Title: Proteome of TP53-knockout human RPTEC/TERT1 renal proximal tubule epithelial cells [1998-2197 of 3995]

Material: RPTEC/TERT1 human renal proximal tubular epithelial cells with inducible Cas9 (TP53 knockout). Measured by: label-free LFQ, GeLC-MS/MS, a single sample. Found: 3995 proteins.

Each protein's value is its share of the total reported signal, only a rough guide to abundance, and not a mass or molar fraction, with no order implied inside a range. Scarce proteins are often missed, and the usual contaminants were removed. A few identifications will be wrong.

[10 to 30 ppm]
ACAA1
ADAM9
AIDA
AP2S1
APOO
ARHGEF40
ARID1A
ARMT1
ARPC5L
ASNS
ATAD1
ATP2B4
ATP5MF
ATP5PF
ATXN2
AURKB
BDH2
BICD2
BPGM
BRIX1
BUB1B
BZW2
CASP7
CBX1
CHLSN
CHMP2A
CIAO1
CIAO2B
CIT
CKAP2
CKS1B
CLASP2
CNOT3
CPSF1
CSK/MATK
CTSC
DAP3
DCAF1
DCDC2
DCPS
DDX54
DHX38
DIDO1
DNAJC2
DUSP23
EBNA1BP2
ECHDC1
ECT2
EHBP1L1
ELAC2
EMG1
ERBIN
FADS2
FAHD1
FBLL1
FECH
FIS1
FKBP15
FKBP8
FTSJ3
GATD3
GFM1
GLDC
GNL3
GOLGA4
GRIPAP1
HAGH
HAT1
HEBP1
HEBP2
HIBCH
HMMR
HOOK3
ICAM1
IGBP1
IKBKB
INPPL1/CLNK
ITGB5
KDM1A
KIF20A
KMT2C
LARP4
LARP4B
LDLR/LRP8
LEMD2
LEMD3
LRRC40
LSM4
LZTFL1
M6PR
MAD2L1
MAGT1
MARCKSL1
MARK2
MCAM
MCCC2
MDN1
MEAK7
MICALL1
MMP14
MMS19
MOV10
MPDU1
MRPL11
MRPL18
MRPL39
MRPL41
MRPS6
MTR
MTX2
NAA35
NDUFB10
NDUFS6
NEMF
NHSL3
NSDHL
NUDCD3
NUSAP1
OXSR1
PAIP1
PAPSS2
PCM1
PCYOX1
PHF5A
PIN4
PLRG1
PLSCR1
PMPCB
PMVK
PODXL
PRC1
PRKCD/PRKCQ
PRPF31
PRPF4
PTK7
QNG1
RAB11FIP1
RAB8B
RBM15
RBM22
RBX1
RFC3
RIF1
RNF20
RNPS1
ROCK1
RPF2
RPL26L1
RPL36AL/RPL36A
RPS4Y1
RPS6KA4
RRP9
SASS6
SF3B5
SH3KBP1
SKIC3
SLC1A5
SLC25A11
SLC35A4
SLC4A1AP
SMARCA4
SNRPB2
SNW1
SNX27
SPC24
SPR
SRP19
STAM
STEAP3
STUB1
SUPT5H
TBL2
TGOLN2
THUMPD1
THYN1
TIMM9
TK1
TMSB10
TP53I3
TST
TTC1
UBE2O
UBE2S
UBE2Z
UBFD1
UBXN1
UBXN4
USP24
VPS13C
WASHC4
WASL
WBP2
WDR36
WNK1/WNK4
YTHDC1
YTHDF2
ZC3H11A
ZC3H18
ZC3HAV1L
ZW10